Glycine max C6K8D1 Seed biotinylated protein 68 kDa isoform

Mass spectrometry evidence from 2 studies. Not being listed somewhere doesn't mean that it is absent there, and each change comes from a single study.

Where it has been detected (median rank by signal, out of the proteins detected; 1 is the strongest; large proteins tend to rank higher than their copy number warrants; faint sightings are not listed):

- radicle; no. 570 of 3100 (1 study)
- root; no. 3800 of 5500 (1 study)

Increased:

- 50 mM CaCl2 vs water — radicles of germinating soybean seeds — 3.1× (n=3)
- flooding (2 days) vs non-flooded, in wild type — roots including hypocotyl of 4-day-old soybean seedlings, cultivar Enrei — 3.2× (n=3)
- flooding (2 days) vs non-flooded, in mutant line — roots including hypocotyl of 4-day-old soybean seedlings, flooding-tolerant mutant line — 2.7× (n=3)